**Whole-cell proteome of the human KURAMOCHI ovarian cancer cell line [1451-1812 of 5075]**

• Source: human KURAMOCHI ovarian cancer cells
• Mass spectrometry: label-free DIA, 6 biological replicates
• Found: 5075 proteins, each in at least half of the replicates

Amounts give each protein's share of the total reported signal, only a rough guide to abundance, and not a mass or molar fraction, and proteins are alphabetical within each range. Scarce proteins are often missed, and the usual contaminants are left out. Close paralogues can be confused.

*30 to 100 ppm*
Gene,Accession,Protein
AACS,Q86V21,Acetoacetyl-CoA synthetase
ABCC1,P33527,Multidrug resistance-associated protein 1
ABCE1,P61221,ATP-binding cassette sub-family E member 1
ABHD10,Q9NUJ1,"Palmitoyl-protein thioesterase ABHD10, mitochondrial"
ABI1,Q8IZP0,Abl interactor 1
ACOT1,Q86TX2,Acyl-coenzyme A thioesterase 1
ACOT8,O14734,Acyl-coenzyme A thioesterase 8
ADD3,Q9UEY8,Gamma-adducin
ADGRL2,O95490,Adhesion G protein-coupled receptor L2
AGPS,O00116,"Alkyldihydroxyacetonephosphate synthase, peroxisomal"
AK3,Q9UIJ7,"GTP:AMP phosphotransferase AK3, mitochondrial"
ALDH1B1,P30837,"Aldehyde dehydrogenase X, mitochondrial"
ALDH6A1,Q02252,"Methylmalonate-semialdehyde/malonate-semialdehyde dehydrogenase [acylating], mitochondrial"
ALPL,P05186,"Alkaline phosphatase, tissue-nonspecific isozyme"
ALYREF,Q86V81,THO complex subunit 4
ANKFY1,Q9P2R3,Rabankyrin-5
ANXA7,P20073,Annexin A7
AP1G1,O43747,AP-1 complex subunit gamma-1
AP2A2,O94973,AP-2 complex subunit alpha-2
AP3B1,O00203,AP-3 complex subunit beta-1
ARAP1,Q96P48,"Arf-GAP with Rho-GAP domain, ANK repeat and PH domain-containing protein 1"
ARFGAP1,Q8N6T3,ADP-ribosylation factor GTPase-activating protein 1
ARFGAP2,Q8N6H7,ADP-ribosylation factor GTPase-activating protein 2
ARHGAP29,Q52LW3,Rho GTPase-activating protein 29
ARHGAP5,Q13017,Rho GTPase-activating protein 5
ARL2,P36404,ADP-ribosylation factor-like protein 2
ARL8A/ARL8B,Q96BM9,ADP-ribosylation factor-like protein 8A
ATAD1,Q8NBU5,Outer mitochondrial transmembrane helix translocase
ATP5MF,P56134,"ATP synthase F(0) complex subunit f, mitochondrial"
ATP6V0D1,P61421,V-type proton ATPase subunit d 1
ATXN2L,Q8WWM7,Ataxin-2-like protein
BAX,Q07812,Apoptosis regulator BAX
BCLAF1,Q9NYF8,Bcl-2-associated transcription factor 1
BDH1,Q02338,"D-beta-hydroxybutyrate dehydrogenase, mitochondrial"
BDH2,Q9BUT1,Dehydrogenase/reductase SDR family member 6
BIN1,O00499,Myc box-dependent-interacting protein 1
BUB3,O43684,Mitotic checkpoint protein BUB3
BZW1,Q7L1Q6,eIF5-mimic protein 2
C1orf198,Q9H425,Uncharacterized protein C1orf198
CA8,P35219,Carbonic anhydrase-related protein
CARMIL1,Q5VZK9,F-actin-uncapping protein LRRC16A
CCDC134,Q9H6E4,Coiled-coil domain-containing protein 134
CCN1,O00622,CCN family member 1
CD63,P08962,CD63 antigen
CDC5L,Q99459,Cell division cycle 5-like protein
CELF1,Q92879,CUGBP Elav-like family member 1
CHD3/CHD4,Q12873,Chromodomain-helicase-DNA-binding protein 3
CHD4,Q14839,Chromodomain-helicase-DNA-binding protein 4
CHMP3,Q9Y3E7,Charged multivesicular body protein 3
CLCC1,Q96S66,Chloride channel CLIC-like protein 1
CLIP1,P30622,CAP-Gly domain-containing linker protein 1
CLPB,Q9H078,Mitochondrial disaggregase
CLUH,O75153,Clustered mitochondria protein homolog
CNPY2,Q9Y2B0,Protein canopy homolog 2
COL12A1,Q99715,Collagen alpha-1(XII) chain
COPE,O14579,Coatomer subunit epsilon
COPS2,P61201,COP9 signalosome complex subunit 2
COPS6,Q7L5N1,COP9 signalosome complex subunit 6
COX7A2,P14406,"Cytochrome c oxidase subunit 7A2, mitochondrial"
CPT1A,P50416,"Carnitine O-palmitoyltransferase 1, liver isoform"
CSK,P41240,Tyrosine-protein kinase CSK
CSNK1A1,P48729,Casein kinase I isoform alpha
CSNK2A1,P68400,Casein kinase II subunit alpha
CTBP1,Q13363,C-terminal-binding protein 1
CTSA,P10619,Lysosomal protective protein
CUL3,Q13618,Cullin-3
CYB5R1,Q9UHQ9,NADH-cytochrome b5 reductase 1
DAP,P51397,Death-associated protein 1
DBT,P11182,"Lipoamide acyltransferase component of branched-chain alpha-keto acid dehydrogenase complex, mitochondrial"
DCAF8,Q5TAQ9,DDB1- and CUL4-associated factor 8
DCTN3,O75935,Dynactin subunit 3
DDX54,Q8TDD1,ATP-dependent RNA helicase DDX54
DHX30,Q7L2E3,ATP-dependent RNA helicase DHX30
DLG1,Q12959,Disks large homolog 1
DNAJA1,P31689,DnaJ homolog subfamily A member 1
DNAJB11,Q9UBS4,DnaJ homolog subfamily B member 11
DNAJC11,Q9NVH1,DnaJ homolog subfamily C member 11
DNMBP,Q6XZF7,Dynamin-binding protein
DOCK7,Q96N67,Dedicator of cytokinesis protein 7
DPP7,Q9UHL4,Dipeptidyl peptidase 2
DRAP1,Q14919,Dr1-associated corepressor
DUSP3,P51452,Dual specificity protein phosphatase 3
DYNC1LI1,Q9Y6G9,Cytoplasmic dynein 1 light intermediate chain 1
ECHDC1,Q9NTX5,Ethylmalonyl-CoA decarboxylase
ECPAS,Q5VYK3,Proteasome adapter and scaffold protein ECM29
EIF2AK2,P19525,"Interferon-induced, double-stranded RNA-activated protein kinase"
EIF4B,P23588,Eukaryotic translation initiation factor 4B
EIF4G2,P78344,Eukaryotic translation initiation factor 4 gamma 2
EIF5,P55010,Eukaryotic translation initiation factor 5
ELAC2,Q9BQ52,Zinc phosphodiesterase ELAC protein 2
ELOC,Q15369,Elongin-C
EMC3,Q9P0I2,ER membrane protein complex subunit 3
EMD,P50402,Emerin
EML2,O95834,Echinoderm microtubule-associated protein-like 2
EPB41L2,O43491,Band 4.1-like protein 2
EPS15L1,Q9UBC2,Epidermal growth factor receptor substrate 15-like 1
EPS8L2,Q9H6S3,Epidermal growth factor receptor kinase substrate 8-like protein 2
ERG28,Q9UKR5,Ergosterol biosynthetic protein 28 homolog
ERGIC1,Q969X5,Endoplasmic reticulum-Golgi intermediate compartment protein 1
FAM120A,Q9NZB2,Constitutive coactivator of PPAR-gamma-like protein 1
FAM162A,Q96A26,Protein FAM162A
FAM91A1,Q658Y4,Protein FAM91A1
FARSA,Q9Y285,Phenylalanine--tRNA ligase alpha subunit
FBLIM1,Q8WUP2,Filamin-binding LIM protein 1
FKBP14,Q9NWM8,Peptidyl-prolyl cis-trans isomerase FKBP14
FLAD1,Q8NFF5,FAD synthase
FLOT1,O75955,Flotillin-1
FLOT2,Q14254,Flotillin-2
FMC1,Q96HJ9,Protein FMC1 homolog
FSTL1,Q12841,Follistatin-related protein 1
GAA,P10253,Lysosomal alpha-glucosidase
GALK1,P51570,Galactokinase
GALNT2,Q10471,Polypeptide N-acetylgalactosaminyltransferase 2
GBA1,P04062,Lysosomal acid glucosylceramidase
GGCT,O75223,Gamma-glutamylcyclotransferase
GLUL,P15104,Glutamine synthetase
GMFB,P60983,Glia maturation factor beta
GMPPA,Q96IJ6,Mannose-1-phosphate guanylyltransferase regulatory subunit alpha
GMPPB,Q9Y5P6,Mannose-1-phosphate guanylyltransferase catalytic subunit beta
GNAI3,P08754,Guanine nucleotide-binding protein G(i) subunit alpha-3
GNL1,P36915,Guanine nucleotide-binding protein-like 1
GOLGB1,Q14789,Golgin subfamily B member 1
GOLIM4,O00461,Golgi integral membrane protein 4
GOPC,Q9HD26,Golgi-associated PDZ and coiled-coil motif-containing protein
GORASP2,Q9H8Y8,Golgi reassembly-stacking protein 2
GPS1,Q13098,COP9 signalosome complex subunit 1
GRB2,P62993,Growth factor receptor-bound protein 2
GRSF1,Q12849,G-rich sequence factor 1
GTF3C1,Q12789,General transcription factor 3C polypeptide 1
GTPBP4,Q9BZE4,GTP-binding protein 4
HARS2,P49590,"Histidine--tRNA ligase, mitochondrial"
HDGFL2,Q7Z4V5,Hepatoma-derived growth factor-related protein 2
HGH1,Q9BTY7,Protein HGH1 homolog
HGS,O14964,Hepatocyte growth factor-regulated tyrosine kinase substrate
HINT1,P49773,Adenosine 5'-monophosphoramidase HINT1
HINT2,Q9BX68,Adenosine 5'-monophosphoramidase HINT2
HLA-A,P04439,"HLA class I histocompatibility antigen, A alpha chain"
HMGA1,P17096,High mobility group protein HMG-I/HMG-Y
HMGCS1,Q01581,"Hydroxymethylglutaryl-CoA synthase, cytoplasmic"
HNRNPH2,P55795,Heterogeneous nuclear ribonucleoprotein H2
HSDL2,Q6YN16,Hydroxysteroid dehydrogenase-like protein 2
ICMT,O60725,Protein-S-isoprenylcysteine O-methyltransferase
IDH3A,P50213,"Isocitrate dehydrogenase [NAD] subunit alpha, mitochondrial"
IDI1,Q13907,Isopentenyl-diphosphate Delta-isomerase 1
ILK,Q13418,Scaffold protein ILK
INPPL1,O15357,"Phosphatidylinositol 3,4,5-trisphosphate 5-phosphatase 2"
INTS13,Q9NVM9,Integrator complex subunit 13
IPO5,O00410,Importin-5
IPO7,O95373,Importin-7
ITPR1,Q14643,"Inositol 1,4,5-trisphosphate-gated calcium channel ITPR1"
KYAT3,Q6YP21,Kynurenine--oxoglutarate transaminase 3
LACTB2,Q53H82,Endoribonuclease LACTB2
LARS2,Q15031,"Leucine--tRNA ligase, mitochondrial"
LAS1L,Q9Y4W2,Ribosomal biogenesis protein LAS1L
LEMD2,Q8NC56,LEM domain-containing protein 2
LIG1,P18858,DNA ligase 1
LNPK,Q9C0E8,Endoplasmic reticulum junction formation protein lunapark
LSM14A,Q8ND56,Protein LSM14 homolog A
LSM7,Q9UK45,U6 snRNA-associated Sm-like protein LSm7
MACF1,Q9UPN3,"Microtubule-actin cross-linking factor 1, isoforms 1/2/3/4/5"
MACROD1,Q9BQ69,ADP-ribose glycohydrolase MACROD1
MAGT1,Q9H0U3,Dolichyl-diphosphooligosaccharide--protein glycosyltransferase subunit MAGT1
MAL2,Q969L2,Protein MAL2
MBNL1,Q9NR56,Muscleblind-like protein 1
MCCC2,Q9HCC0,"Methylcrotonoyl-CoA carboxylase beta chain, mitochondrial"
ME2,P23368,"NAD-dependent malic enzyme, mitochondrial"
MKI67,P46013,Proliferation marker protein Ki-67
MPDU1,O75352,Mannose-P-dolichol utilization defect 1 protein
MRE11,P49959,Double-strand break repair protein MRE11
MRPL23,Q16540,Large ribosomal subunit protein uL23m
MRPL37,Q9BZE1,Large ribosomal subunit protein mL37
MRPL43,Q8N983,Large ribosomal subunit protein mL43
MRPL50,Q8N5N7,Large ribosomal subunit protein mL50
MRPL53,Q96EL3,Large ribosomal subunit protein mL53
MRPL58,Q14197,Large ribosomal subunit protein mL62
MRPS23,Q9Y3D9,Small ribosomal subunit protein mS23
MSH2,P43246,DNA mismatch repair protein Msh2
MT-CO1,P00395,Cytochrome c oxidase subunit 1
MTA2,O94776,Metastasis-associated protein MTA2
MTAP,Q13126,S-methyl-5'-thioadenosine phosphorylase
MTMR2,Q13614,"Phosphatidylinositol-3,5-bisphosphate 3-phosphatase MTMR2"
MTX1,Q13505,Metaxin-1
MYG1,Q9HB07,MYG1 exonuclease
MYL6B,P14649,Myosin light chain 6B
MYO6,Q9UM54,Unconventional myosin-VI
NAA15,Q9BXJ9,"N-alpha-acetyltransferase 15, NatA auxiliary subunit"
NAE1,Q13564,NEDD8-activating enzyme E1 regulatory subunit
NANS,Q9NR45,N-acetylneuraminate-9-phosphate synthase
NBN,O60934,Nibrin
NCLN,Q969V3,BOS complex subunit NCLN
NCOA5,Q9HCD5,Nuclear receptor coactivator 5
NCSTN,Q92542,Nicastrin
NDRG1,Q92597,Protein NDRG1
NDRG3,Q9UGV2,Protein NDRG3
NDUFA2,O43678,NADH dehydrogenase [ubiquinone] 1 alpha subcomplex subunit 2
NDUFAB1,O14561,"Acyl carrier protein, mitochondrial"
NDUFB10,O96000,NADH dehydrogenase [ubiquinone] 1 beta subcomplex subunit 10
NDUFS2,O75306,"NADH dehydrogenase [ubiquinone] iron-sulfur protein 2, mitochondrial"
NDUFV1,P49821,"NADH dehydrogenase [ubiquinone] flavoprotein 1, mitochondrial"
NES,P48681,Nestin
NHP2,Q9NX24,H/ACA ribonucleoprotein complex subunit 2
NHSL3,Q9P206,NHS-like protein 3
NLN,Q9BYT8,"Neurolysin, mitochondrial"
NOL3,O60936,Nucleolar protein 3
NOMO1,Q15155,BOS complex subunit NOMO1
NOSIP,Q9Y314,Nitric oxide synthase-interacting protein
NSDHL,Q15738,"Sterol-4-alpha-carboxylate 3-dehydrogenase, decarboxylating"
NSUN4,Q96CB9,5-cytosine rRNA methyltransferase NSUN4
NT5E,P21589,5'-nucleotidase
NUP153,P49790,Nuclear pore complex protein Nup153
NUP160,Q12769,Nuclear pore complex protein Nup160
NUP37,Q8NFH4,Nucleoporin Nup37
NUP88,Q99567,Nuclear pore complex protein Nup88
NUP98,P52948,Nuclear pore complex protein Nup98-Nup96
OGDH,Q02218,2-oxoglutarate dehydrogenase complex component E1
OSBP,P22059,Oxysterol-binding protein 1
PAK1,Q13153,Serine/threonine-protein kinase PAK 1
PARD6B,Q9BYG5,Partitioning defective 6 homolog beta
PARVB/PARVA,Q9HBI1,Beta-parvin
PAX8,Q06710,Paired box protein Pax-8
PBDC1,Q9BVG4,Protein PBDC1
PCBD2,Q9H0N5,Pterin-4-alpha-carbinolamine dehydratase 2
PCK2,Q16822,"Phosphoenolpyruvate carboxykinase [GTP], mitochondrial"
PDCD10,Q9BUL8,Programmed cell death protein 10
PDXP,Q96GD0,Chronophin
PFDN6,O15212,Prefoldin subunit 6
PGAM5,Q96HS1,"Serine/threonine-protein phosphatase PGAM5, mitochondrial"
PHF6,Q8IWS0,PHD finger protein 6
PHLDB2,Q86SQ0,Pleckstrin homology-like domain family B member 2
PICALM,Q13492,Phosphatidylinositol-binding clathrin assembly protein
PIGU,Q9H490,GPI-anchor transamidase component PIGU
PITHD1,Q9GZP4,PITH domain-containing protein 1
PKP2,Q99959,Plakophilin-2
PLAA,Q9Y263,Phospholipase A-2-activating protein
PLBD2,Q8NHP8,Putative phospholipase B-like 2
PLOD2,O00469,"Procollagen-lysine,2-oxoglutarate 5-dioxygenase 2"
PLP2,Q04941,Proteolipid protein 2
PML,P29590,Protein PML
PNN,Q9H307,Pinin
POLR1C,O15160,DNA-directed RNA polymerases I and III subunit RPAC1
PPCS,Q9HAB8,Phosphopantothenate--cysteine ligase
PPIL1,Q9Y3C6,Peptidyl-prolyl cis-trans isomerase-like 1
PPL,O60437,Periplakin
PPP1CB,P62140,Serine/threonine-protein phosphatase PP1-beta catalytic subunit
PPP1R7,Q15435,Protein phosphatase 1 regulatory subunit 7
PPP2R5D,Q14738,Serine/threonine-protein phosphatase 2A 56 kDa regulatory subunit delta isoform
PQBP1,O60828,Polyglutamine-binding protein 1
PRKCI,P41743,Protein kinase C iota type
PRPF40A,O75400,Pre-mRNA-processing factor 40 homolog A
PSMD11,O00231,26S proteasome non-ATPase regulatory subunit 11
PSMD12,O00232,26S proteasome non-ATPase regulatory subunit 12
PSMF1,Q92530,Proteasome inhibitor PI31 subunit
PTPN11,Q06124,Tyrosine-protein phosphatase non-receptor type 11
PTRHD1,Q6GMV3,Putative peptidyl-tRNA hydrolase PTRHD1
PYGL,P06737,"Glycogen phosphorylase, liver form"
Q6ZSR9,Q6ZSR9,Uncharacterized protein FLJ45252
RAB3GAP2,Q9H2M9,Rab3 GTPase-activating protein non-catalytic subunit
RAB6B,Q9NRW1,Ras-related protein Rab-6B
RABGAP1,Q9Y3P9,Rab GTPase-activating protein 1
RABGAP1L,Q5R372,Rab GTPase-activating protein 1-like
RABGGTA,Q92696,Geranylgeranyl transferase type-2 subunit alpha
RABIF,P47224,Guanine nucleotide exchange factor MSS4
RAD50,Q92878,DNA repair protein RAD50
RAI14,Q9P0K7,Ankycorbin
RANBP2,P49792,E3 SUMO-protein ligase RanBP2
RANBP3,Q9H6Z4,Ran-binding protein 3
RAP2A/RAP2B/RAP2C,P10114,Ras-related protein Rap-2a
RBBP9,O75884,Serine hydrolase RBBP9
RBMS1,P29558,"RNA-binding motif, single-stranded-interacting protein 1"
RCN2,Q14257,Reticulocalbin-2
RDH11,Q8TC12,Retinol dehydrogenase 11
RDH13,Q8NBN7,Retinol dehydrogenase 13
RELA,Q04206,Transcription factor p65
RFC5,P40937,Replication factor C subunit 5
RIC8A,Q9NPQ8,Chaperone Ric-8A
RNASET2,O00584,Ribonuclease T2
RNPS1,Q15287,RNA-binding protein with serine-rich domain 1
RPS6KA1,Q15418,Ribosomal protein S6 kinase alpha-1
RRAS,P10301,Ras-related protein R-Ras
RSL1D1,O76021,Ribosomal L1 domain-containing protein 1
RTN3,O95197,Reticulon-3
SACM1L,Q9NTJ5,Phosphatidylinositol-3-phosphatase SAC1
SAMHD1,Q9Y3Z3,Deoxynucleoside triphosphate triphosphohydrolase SAMHD1
SART3,Q15020,"Spliceosome associated factor 3, U4/U6 recycling protein"
SCAMP3,O14828,Secretory carrier-associated membrane protein 3
SCEL,O95171,Sciellin
SCO1,O75880,"Protein SCO1 homolog, mitochondrial"
SCYL1,Q96KG9,N-terminal kinase-like protein
SEC23B,Q15437,Protein transport protein Sec23B
SERPINB1,P30740,Leukocyte elastase inhibitor
SF3B6,Q9Y3B4,Splicing factor 3B subunit 6
SGPL1,O95470,Sphingosine-1-phosphate lyase 1
SGSH,P51688,N-sulphoglucosamine sulphohydrolase
SH3GLB1,Q9Y371,Endophilin-B1
SHMT1,P34896,"Serine hydroxymethyltransferase, cytosolic"
SLC25A12,O75746,"Electrogenic aspartate/glutamate antiporter SLC25A12, mitochondrial"
SLC25A22,Q9H936,Mitochondrial glutamate carrier 1
SLC30A1,Q9Y6M5,Proton-coupled zinc antiporter SLC30A1
SLC4A2,P04920,Anion exchange protein 2
SMARCB1,Q12824,SWI/SNF-related matrix-associated actin-dependent regulator of chromatin subfamily B member 1
SMC3,Q9UQE7,Structural maintenance of chromosomes protein 3
SMC4,Q9NTJ3,Structural maintenance of chromosomes protein 4
SNCG,O76070,Gamma-synuclein
SNW1,Q13573,SNW domain-containing protein 1
SPCS2,Q15005,Signal peptidase complex subunit 2
SPCS3,P61009,Signal peptidase complex subunit 3
SPRYD4,Q8WW59,SPRY domain-containing protein 4
SRPRA,P08240,Signal recognition particle receptor subunit alpha
SRPRB,Q9Y5M8,Signal recognition particle receptor subunit beta
SRSF10,O75494,Serine/arginine-rich splicing factor 10
STRN3,Q13033,Striatin-3
STRN4,Q9NRL3,Striatin-4
SVIL,O95425,Supervillin
SYNPO,Q8N3V7,Synaptopodin
TARDBP,Q13148,TAR DNA-binding protein 43
TBCA,O75347,Tubulin-specific chaperone A
TBCD,Q9BTW9,Tubulin-specific chaperone D
TBL1XR1,Q9BZK7,F-box-like/WD repeat-containing protein TBL1XR1
TBL2,Q9Y4P3,Transducin beta-like protein 2
TCOF1,Q13428,Treacle protein
TECR,Q9NZ01,Very-long-chain enoyl-CoA reductase
THBS3,P49746,Thrombospondin-3
TINAGL1,Q9GZM7,Tubulointerstitial nephritis antigen-like
TJP1,Q07157,Tight junction protein 1
TMEM126A,Q9H061,Transmembrane protein 126A
TMEM205,Q6UW68,Transmembrane protein 205
TMEM33,P57088,Transmembrane protein 33
TMX1,Q9H3N1,Thioredoxin-related transmembrane protein 1
TOMM70,O94826,Mitochondrial import receptor subunit TOM70
TP53,P04637,Cellular tumor antigen p53
TPP2,P29144,Tripeptidyl-peptidase 2
TRMT10C,Q7L0Y3,tRNA methyltransferase 10 homolog C
TSPYL5,Q86VY4,Testis-specific Y-encoded-like protein 5
TTLL12,Q14166,Tubulin--tyrosine ligase-like protein 12
TWF1,Q12792,Twinfilin-1
TXNRD1,Q16881,"Thioredoxin reductase 1, cytoplasmic"
UBA3,Q8TBC4,NEDD8-activating enzyme E1 catalytic subunit
UBE2E1/UBE2E2,P51965,Ubiquitin-conjugating enzyme E2 E1
UBE2Z,Q9H832,Ubiquitin-conjugating enzyme E2 Z
UBE3C,Q15386,Ubiquitin-protein ligase E3C
UBFD1,O14562,Ubiquitin domain-containing protein UBFD1
UBR4,Q5T4S7,E3 ubiquitin-protein ligase UBR4
UFC1,Q9Y3C8,Ubiquitin-fold modifier-conjugating enzyme 1
UGDH,O60701,UDP-glucose 6-dehydrogenase
UPP1,Q16831,Uridine phosphorylase 1
USP7,Q93009,Ubiquitin carboxyl-terminal hydrolase 7
USP9X,Q93008,Ubiquitin carboxyl-terminal hydrolase 9X
VASN,Q6EMK4,Vasorin
VBP1,P61758,Prefoldin subunit 3
VKORC1,Q9BQB6,Vitamin K epoxide reductase complex subunit 1
VPS13C,Q709C8,Intermembrane lipid transfer protein VPS13C
VPS51,Q9UID3,Vacuolar protein sorting-associated protein 51 homolog
WARS1,P23381,"Tryptophan--tRNA ligase, cytoplasmic"
WASL,O00401,Actin nucleation-promoting factor WASL
WDR43,Q15061,WD repeat-containing protein 43
WFS1,O76024,Wolframin
XPNPEP1,Q9NQW7,Xaa-Pro aminopeptidase 1
YARS2,Q9Y2Z4,"Tyrosine--tRNA ligase, mitochondrial"
YME1L1,Q96TA2,ATP-dependent zinc metalloprotease YME1L1
YTHDF3,Q7Z739,YTH domain-containing family protein 3
ZC3HC1,Q86WB0,Zinc finger C3HC-type protein 1
ZNRD2,O60232,Protein ZNRD2